**SDF2 (Stromal cell derived factor 2) in Canis lupus**

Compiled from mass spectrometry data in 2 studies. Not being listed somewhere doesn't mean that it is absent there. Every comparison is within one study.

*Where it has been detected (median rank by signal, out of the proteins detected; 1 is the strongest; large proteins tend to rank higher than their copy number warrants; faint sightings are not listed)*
endothelial colony-forming cells — rank 3300 of 7200 (1 study)

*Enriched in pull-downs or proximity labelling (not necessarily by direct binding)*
claudin 10b pull-down vs GFP alone — anti-GFP pull-downs from MDCK-C7 cells expressing tagged human claudins or GFP — 4.7-fold (n=4)
claudin 12 pull-down vs GFP alone — anti-GFP pull-downs from MDCK-C7 cells expressing tagged human claudins or GFP — 2.8-fold (n=4)
claudin 14 pull-down vs GFP alone — anti-GFP pull-downs from MDCK-C7 cells expressing tagged human claudins or GFP — 2.3-fold (n=4)
claudin 15 pull-down vs GFP alone — anti-GFP pull-downs from MDCK-C7 cells expressing tagged human claudins or GFP — 2.5-fold (n=4); this study has 2 more such comparisons